== Sus scrofa TMEM259 (Membralin isoform 1) ==

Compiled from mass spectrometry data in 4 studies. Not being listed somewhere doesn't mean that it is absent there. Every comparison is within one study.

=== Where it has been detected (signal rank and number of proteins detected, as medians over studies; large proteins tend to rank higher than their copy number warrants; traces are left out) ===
anterior pituitary cells: rank 1900 of 6400 (1 study)
stomach fundus: rank 1600 of 2400 (1 study)
granulosa cells: rank 2100 of 3700 (2 studies, 2000 to 2100)